mitochondrial ribosomal protein L15 (MRPL15) in Equus caballus [ENSECAP00000009969]

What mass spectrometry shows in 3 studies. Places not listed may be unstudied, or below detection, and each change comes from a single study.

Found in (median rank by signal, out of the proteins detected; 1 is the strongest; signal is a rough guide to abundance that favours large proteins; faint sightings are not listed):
  right ventricle  rank 1400 of 4600 (1 study)
  left ventricle  rank 1400 of 3600 (2 studies, 1300 to 1500)
  right atrium  rank 1800 of 3900 (2 studies)
  left atrium  rank 1700 of 3100 (3 studies, 1600 to 1800)